# A0A0D3D1B4 (Alcohol dehydrogenase) in Brassica oleracea

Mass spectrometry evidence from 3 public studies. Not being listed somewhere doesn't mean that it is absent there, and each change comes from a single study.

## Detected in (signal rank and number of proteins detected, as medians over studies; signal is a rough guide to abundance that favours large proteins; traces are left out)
- fermented cabbage (microbial community with Brassica oleracea)  rank 22 of 1000 (1 study)
- leaf  rank 2900 of 5200 (1 study)

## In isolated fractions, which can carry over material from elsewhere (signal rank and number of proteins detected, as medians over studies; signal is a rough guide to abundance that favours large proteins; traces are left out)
- apoplast, extracellular vesicles  rank 200 of 890 (1 study)